# Whole-lung proteome of 24-month versus 3-month-old C57BL/6 mice

Lungs from old (24 months) and young (3 months) C57BL/6 mice were extracted with a series of detergents of increasing stringency, and the fractions were combined into a total proteome for each animal. Aging lungs lose function, become more prone to chronic disease and show low-grade inflammation and extracellular matrix remodelling.

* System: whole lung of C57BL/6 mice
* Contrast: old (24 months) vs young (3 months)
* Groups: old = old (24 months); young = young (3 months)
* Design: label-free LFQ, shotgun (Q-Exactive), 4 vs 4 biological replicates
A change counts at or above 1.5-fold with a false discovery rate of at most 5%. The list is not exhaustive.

Of 4729 proteins tested, 63 were higher and 109 lower in “old” than in “young”.

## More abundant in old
Q08AU9 (UPF0450 protein C17orf58 homolog): 3.7x, 4/4 agree, q=0.009; Ighm (Immunoglobulin heavy constant mu): 3.6x, 4/4 agree, q=0.04; Hpx (Hemopexin): 2.9x, 4/4 agree, q=0.007; Col4a3 (Collagen alpha-3(IV) chain): 2.9x, 4/4 agree, q=0.03; Hp (Haptoglobin): 2.8x, 4/4 agree, q=0.009; Adss2 (Adenylosuccinate synthetase isozyme 2): 2.7x, 4/4 agree, q=0.01; Cfhr2 (BC026782 protein): 2.6x, 4/4 agree, q=0.03; Fetub (Fetuin-B): 2.5x, 4/4 agree, q=0.03; Sdcbp (Syntenin-1): 2.4x, 4/4 agree, q=0.009; Vtn (Vitronectin): 2.4x, 4/4 agree, q=0.03; Ebna1bp2 (Probable rRNA-processing protein EBP2): 2.3x, 4/4 agree, q=0.03; Flt1 (Vascular endothelial growth factor receptor 1): 2.3x, 4/4 agree, q=0.009; Surf6 (Surfeit locus protein 6): 2.2x, 4/4 agree, q=0.04; Col18a1 (Collagen alpha-1(XVIII) chain): 2.1x, 4/4 agree, q=0.03; C5 (Complement C5): 1.8x, 4/4 agree, q=0.03; Clu (Clusterin): 1.7x, 4/4 agree, q=0.03.

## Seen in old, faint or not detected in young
Sacs (Sacsin): 4/4 replicates; C9 (Complement component C9): 4/4 replicates; Col16a1 (Collagen alpha-1(XVI) chain): 4/4 replicates; Prdm16 (Histone-lysine N-methyltransferase PRDM16): 4/4 replicates; C1qtnf5 (Complement C1q tumor necrosis factor-related protein 5): 4/4 replicates; C8b (Complement component C8 beta chain): 4/4 replicates; Wnt9a (Protein Wnt-9a): 4/4 replicates; Lrg1 (Leucine-rich HEV glycoprotein): 4/4 replicates; C8a (Complement component C8 alpha chain): 4/4 replicates; Itih3 (Inter-alpha-trypsin inhibitor heavy chain H3): 4/4 replicates; Rad50 (DNA repair protein RAD50): 4/4 replicates; Gimap7 (GTPase, IMAP family member 7): 4/4 replicates; Get4 (Golgi to ER traffic protein 4 homolog): 4/4 replicates; Gp5 (Platelet glycoprotein V): 4/4 replicates; F13b (Coagulation factor XIII B chain): 4/4 replicates; Naa40 (N-alpha-acetyltransferase 40): 4/4 replicates; Chd3 (Chromodomain helicase DNA binding protein 3): 4/4 replicates; Aktip (AKT-interacting protein): 4/4 replicates; Sap130 (Histone deacetylase complex subunit SAP130): 4/4 replicates; Dlgap4 (Disks large-associated protein 4): 4/4 replicates.
Eif4ebp1 (Eukaryotic translation initiation factor 4E-binding protein 1): 4/4 replicates; Aacs (Acetoacetyl-CoA synthetase): 4/4 replicates; 9330159F19Rik (RIKEN cDNA 9330159F19 gene): 4/4 replicates; Ift88 (Intraflagellar transport protein 88 homolog): 4/4 replicates; Atp7b (Copper-transporting ATPase 2): 4/4 replicates; Nsdhl (Sterol-4-alpha-carboxylate 3-dehydrogenase, decarboxylating): 4/4 replicates; Tbcd (Tubulin-specific chaperone D): 4/4 replicates; Senp1 (Sentrin-specific protease 1): 4/4 replicates; Lfng (Beta-1,3-N-acetylglucosaminyltransferase lunatic fringe): 4/4 replicates; Casp1 (Caspase-1): 4/4 replicates; Rabggta (Geranylgeranyl transferase type-2 subunit alpha): 4/4 replicates; Myo7a (Unconventional myosin-VIIa): 4/4 replicates; Tnik (Traf2 and NCK-interacting protein kinase): 4/4 replicates; Vps41 (Vacuolar protein sorting-associated protein 41 homolog): 4/4 replicates; P2rx4 (P2X purinoceptor 4): 4/4 replicates; Cep164 (Centrosomal protein of 164 kDa): 4/4 replicates; Btk (Tyrosine-protein kinase BTK): 4/4 replicates; Bnip2 (BCL2/adenovirus E1B 19 kDa protein-interacting protein 2): 4/4 replicates; Haus2 (HAUS augmin-like complex subunit 2): 4/4 replicates; Tor4a (Torsin-4A): 4/4 replicates.
Abca8b (ABC-type organic anion transporter ABCA8B): 4/4 replicates; Fbxo22 (F-box only protein 22): 4/4 replicates; Gnl3l (Guanine nucleotide-binding protein-like 3-like protein): 4/4 replicates; Rab31 (Ras-related protein Rab-31): 4/4 replicates; Dnah7a (Dynein axonemal heavy chain 7): 4/4 replicates; Mfn2 (Mitofusin-2): 4/4 replicates; Pla2r1 (Secretory phospholipase A2 receptor): 4/4 replicates.

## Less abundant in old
Col14a1 (Collagen alpha-1(XIV) chain): 2.8x, 4/4 agree, q=0.007; Lama2 (Laminin subunit alpha-2): 2.2x, 4/4 agree, q=0.009.

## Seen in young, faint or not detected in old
Nnt (NAD(P) transhydrogenase, mitochondrial): 4/4 replicates; Frem2 (FRAS1-related extracellular matrix protein 2): 4/4 replicates; Septin1 (Septin-1): 4/4 replicates; A1bg (Alpha-1B-glycoprotein): 4/4 replicates; Col6a4 (Collagen alpha-4(VI) chain): 4/4 replicates; Ecscr (Endothelial cell-specific chemotaxis regulator): 4/4 replicates; Cracdl (Capping protein inhibiting regulator of actin like): 4/4 replicates; Fmod (Fibromodulin): 4/4 replicates; Ehbp1 (EH domain-binding protein 1): 4/4 replicates; Mtmr12 (Myotubularin-related protein 12): 4/4 replicates; Ccdc57 (Coiled-coil domain-containing protein 57): 4/4 replicates; Wdfy1 (WD repeat and FYVE domain-containing protein 1): 4/4 replicates; Dhtkd1 (2-oxoadipate dehydrogenase complex component E1): 4/4 replicates; Hectd4 (HECT domain E3 ubiquitin protein ligase 4): 4/4 replicates.
Mgl2 (Macrophage galactose N-acetyl-galactosamine specific lectin 2): 4/4 replicates; Upk3b (Uroplakin-3b): 4/4 replicates; Pclo (Protein piccolo): 4/4 replicates; Cmya5 (Cardiomyopathy-associated protein 5): 4/4 replicates; Hydin (Hydrocephalus-inducing protein): 4/4 replicates; Naalad2 (N-acetylated-alpha-linked acidic dipeptidase 2): 4/4 replicates; Isoc2a (Isochorismatase domain-containing protein 2A): 4/4 replicates; Serpinb9b (Serpin domain-containing protein): 4/4 replicates; Plekhf2 (Pleckstrin homology domain-containing family F member 2): 4/4 replicates; Tox4/Tox3 (TOX high mobility group box family member 4): 4/4 replicates; Gpx7 (Glutathione peroxidase 7): 4/4 replicates; Sdc4 (Syndecan-4): 4/4 replicates; Cd55 (CD55 molecule, decay accelerating factor for complement): 4/4 replicates; Bbs7 (BBSome complex member BBS7): 4/4 replicates.
Pbx1 (Pre-B-cell leukemia transcription factor 1): 4/4 replicates; Tcea3 (Transcription elongation factor A protein 3): 4/4 replicates; Arl6ip6 (ADP-ribosylation factor-like protein 6-interacting protein 6): 4/4 replicates; Itgb4 (Integrin beta-4): 4/4 replicates; Tbc1d31 (TBC1 domain family member 31): 4/4 replicates; Spcs3 (Signal peptidase complex subunit 3): 4/4 replicates; Gtf3c2 (General transcription factor 3C polypeptide 2): 4/4 replicates; Alms1 (Centrosome-associated protein ALMS1): 4/4 replicates; Cntln (Centlein): 4/4 replicates; Smc6 (Structural maintenance of chromosomes protein 6): 4/4 replicates; Eva1b (Protein eva-1 homolog B): 4/4 replicates; Rab22a (Ras-related protein Rab-22A): 4/4 replicates; Arhgap18 (Rho GTPase-activating protein 18): 4/4 replicates; Ccdc77 (Coiled-coil domain-containing protein 77): 4/4 replicates.
Hypk (Huntingtin-interacting protein K): 4/4 replicates; Glt28d2 (UDP-N-acetylglucosamine transferase subunit ALG13): 4/4 replicates; Mix23 (Protein MIX23): 4/4 replicates; Tm9sf4 (Transmembrane 9 superfamily member 4): 4/4 replicates; Ppfia3 (Liprin-alpha-3): 4/4 replicates; Commd8 (COMM domain-containing protein 8): 4/4 replicates; Tjp3 (Tight junction protein ZO-3): 4/4 replicates; Ptpn9 (Tyrosine-protein phosphatase non-receptor type 9): 4/4 replicates; Prph (Peripherin): 4/4 replicates; Cwc15 (Spliceosome-associated protein CWC15 homolog): 4/4 replicates; Rasal2 (RAS protein activator like 2): 4/4 replicates; Phf14 (PHD finger protein 14): 4/4 replicates; Acoxl (Acyl-coenzyme A oxidase-like protein): 4/4 replicates; Ccnk (Cyclin-K): 4/4 replicates.
P2rx7 (P2X purinoceptor 7): 4/4 replicates; Snip1 (Smad nuclear-interacting protein 1): 4/4 replicates; Arf2 (ADP-ribosylation factor 2): 4/4 replicates; Mrpl11 (Large ribosomal subunit protein uL11m): 4/4 replicates; Sash3 (SAM and SH3 domain-containing protein 3): 4/4 replicates; Enpp5 (Ectonucleotide pyrophosphatase/phosphodiesterase family member 5): 4/4 replicates; Dtymk (Thymidylate kinase): 4/4 replicates; Comtd1 (Catechol O-methyltransferase domain-containing protein 1): 4/4 replicates; Naglu (Alpha-N-acetylglucosaminidase): 4/4 replicates; Ankle2 (Ankyrin repeat and LEM domain-containing protein 2): 4/4 replicates; Gmeb2 (Glucocorticoid modulatory element-binding protein 2): 4/4 replicates; Rpap3 (RNA polymerase II-associated protein 3): 4/4 replicates; Rbmx2 (RNA-binding motif protein, X-linked 2): 4/4 replicates; Kmt2d (Histone-lysine N-methyltransferase 2D): 4/4 replicates.
Ppp1r13b (Apoptosis-stimulating of p53 protein 1): 4/4 replicates; Pum2 (Pumilio homolog 2): 4/4 replicates; Scd1/Scd2/Scd3 (Acyl-CoA desaturase 1): 4/4 replicates; Cldn3 (Claudin-3): 4/4 replicates; Akap8l (A-kinase anchor protein 8-like): 4/4 replicates; Ndst1 (Bifunctional heparan sulfate N-deacetylase/N-sulfotransferase 1): 4/4 replicates; Txnip (Thioredoxin-interacting protein): 4/4 replicates; Noc2l (Nucleolar complex protein 2 homolog): 4/4 replicates; Cactin (Splicing factor Cactin): 4/4 replicates; Hspbp1 (Hsp70-binding protein 1): 4/4 replicates; Atp6v1c2 (V-type proton ATPase subunit C 2): 4/4 replicates; Spryd4 (SPRY domain-containing protein 4): 4/4 replicates; Cenpc (Centromere protein C): 4/4 replicates; Rbm45 (RNA-binding protein 45): 4/4 replicates.
Lurap1l (Leucine rich adaptor protein 1-like): 4/4 replicates; Tspan14 (Tetraspanin-14): 4/4 replicates; Mrps5 (Small ribosomal subunit protein uS5m): 4/4 replicates; Tgfb2 (Transforming growth factor beta-2 proprotein): 4/4 replicates; Sardh (Sarcosine dehydrogenase, mitochondrial): 4/4 replicates; Hpf1 (Histone PARylation factor 1): 4/4 replicates; Dhrs13 (Dehydrogenase/reductase SDR family member 13): 4/4 replicates; Ctla2a (Protein CTLA-2-alpha): 4/4 replicates; Kif21a (Kinesin-like protein KIF21A): 4/4 replicates; Mrps31 (Small ribosomal subunit protein mS31): 4/4 replicates; Sirpa (Tyrosine-protein phosphatase non-receptor type substrate 1): 4/4 replicates; Tusc3 (Dolichyl-diphosphooligosaccharide--protein glycosyltransferase subunit TUSC3): 4/4 replicates; Vav2 (Guanine nucleotide exchange factor VAV2): 4/4 replicates; Arhgef5 (Rho guanine nucleotide exchange factor 5): 4/4 replicates.
Mrpl28 (Large ribosomal subunit protein bL28m): 4/4 replicates; B9d1 (B9 domain-containing protein 1): 4/4 replicates; Mrpl46 (Large ribosomal subunit protein mL46): 4/4 replicates; Cfap69 (Cilia- and flagella-associated protein 69): 4/4 replicates; Sh3pxd2b (SH3 and PX domain-containing protein 2B): 4/4 replicates; Syde1 (Rho GTPase-activating protein SYDE1): 4/4 replicates; Coq3 (Ubiquinone biosynthesis O-methyltransferase, mitochondrial): 4/4 replicates; Nmnat3 (Nicotinamide/nicotinic acid mononucleotide adenylyltransferase 3): 4/4 replicates; Snrnp35 (U11/U12 small nuclear ribonucleoprotein 35 kDa protein): 4/4 replicates.

Basement membrane collagens rise with age (Col4a3, Col18a1), and collagen XVI was detected only in old lungs. Collagen XIV, laminin alpha-2, fibromodulin and the Fraser complex protein Frem2 are lower or not detected. Immunoglobulin mu, haptoglobin, haemopexin, vitronectin and complement C5, C8 and C9 are higher in old mice, which fits age-related inflammation, although differences in blood and plasma retained in the tissue may contribute.